**NDUFB3 NADH dehydrogenase [ubiquinone] 1 beta subcomplex subunit 3 in Sus scrofa [A0A4X1VBN1]**

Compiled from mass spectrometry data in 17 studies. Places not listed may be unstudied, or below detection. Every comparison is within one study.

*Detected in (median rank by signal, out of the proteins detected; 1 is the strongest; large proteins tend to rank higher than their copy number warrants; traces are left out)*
heart left ventricle	no. 140 of 3500 (1 study)
heart	no. 220 of 2400 (1 study)
duodenum	no. 360 of 3500 (1 study)
liver	no. 620 of 5600 (1 study)
sperm	no. 410 of 1700 (1 study)
sperm	no. 480 of 1500 (2 studies, 170 to 800)
pancreas	no. 1300 of 6500 (2 studies, 840 to 1700)
caudate nucleus	no. 1100 of 5100 (1 study)
pituitary gland	no. 1300 of 6400 (1 study)
proximal colon	no. 1000 of 3500 (1 study)
cerebral cortex	no. 1300 of 4600 (1 study)
cecum	no. 1400 of 3500 (1 study)
stomach pylorus	no. 1500 of 3000 (1 study)
kidney	no. 1700 of 3300 (1 study)
lung	no. 2100 of 4600 (1 study)
anterior pituitary cells	no. 2700 of 6400 (1 study)
pancreatic ductal organoids	no. 3200 of 8300 (1 study)
granulosa cells	no. 2400 of 4300 (1 study)

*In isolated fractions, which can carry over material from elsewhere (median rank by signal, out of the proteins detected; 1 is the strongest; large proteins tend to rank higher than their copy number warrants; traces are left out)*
gastric parietal cells, stimulation-associated vesicles	no. 600 of 2400 (1 study)
gastric parietal cells, tubulovesicles	no. 610 of 2400 (1 study)